ZMO1382 (Aminotransferase class-III), Zymomonas mobilis

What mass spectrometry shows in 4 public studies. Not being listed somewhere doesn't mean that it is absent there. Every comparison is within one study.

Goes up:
cellobiose-adapted growth vs glucose growth [cell pellets of Zymomonas mobilis ZM4 expressing Caulobacter crescentus glycosyl hydrolase GH3]: quantified only in cellobiose (n=3)
sucrose-adapted growth vs glucose growth [cell pellets of Zymomonas mobilis ZM4 expressing Caulobacter crescentus glycosyl hydrolase GH3]: quantified only in sucrose (n=3)
ammonium-limited shift to N2 fixation (1 h) vs ammonium-replete control at 1 h [anaerobic minimal-medium cultures of Zymomonas mobilis ZM4 grown on glucose]: 2.2-fold (n=2)
6 h vs first sample during ammonium-limited shift to N2 fixation [anaerobic minimal-medium cultures of Zymomonas mobilis ZM4 grown on glucose]: 3.5-fold (n=3)
25% hydrolysate vs minimal medium [Zymomonas mobilis ZM4 cultures grown anaerobically]: 1300-fold (n=3)
50% hydrolysate vs minimal medium [Zymomonas mobilis ZM4 cultures grown anaerobically]: 2800-fold (n=3)
100% hydrolysate vs minimal medium [Zymomonas mobilis ZM4 cultures grown anaerobically]: 6000-fold (n=3)

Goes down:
oxygen exposure for 120 min vs anaerobic time zero [Zymomonas mobilis ZM4 cultures in minimal glucose medium]: 1.6-fold (n=3)